Danio rerio shmt1 – Serine hydroxymethyltransferase [Q7SXN1]

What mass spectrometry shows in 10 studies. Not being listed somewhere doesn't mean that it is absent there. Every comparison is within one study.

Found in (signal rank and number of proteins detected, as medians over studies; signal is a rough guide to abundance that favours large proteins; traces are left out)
  liver	rank 260 of 3000 (2 studies, 200 to 320)
  embryo	rank 240 of 1500 (1 study)
  PAC2 cells	rank 830 of 6400 (1 study)
  sperm	rank 800 of 4700 (1 study)
  gastrointestinal tract	rank 740 of 1700 (1 study)
  larval trunk	rank 1700 of 5700 (1 study)
  endothelial cells	rank 1100 of 2000 (1 study)
  larva	rank 2300 of 6000 (1 study)
  atrium	rank 3000 of 5300 (1 study)
  ventricle	rank 3300 of 5000 (1 study)

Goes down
  day 14 (stationary phase) vs day 8 (exponential phase), in zebrafish PAC2 embryonic cell line cultured cells: 1.8x (n=4)
  day 28 (late stationary phase) vs day 4 (early exponential phase), in zebrafish PAC2 embryonic cell line cultured cells: 3.8x (n=3)
  day 18 (early stationary phase) vs day 7 (mid-exponential phase), in zebrafish PAC2 embryonic cell line cultured cells: 2.9x (n=3)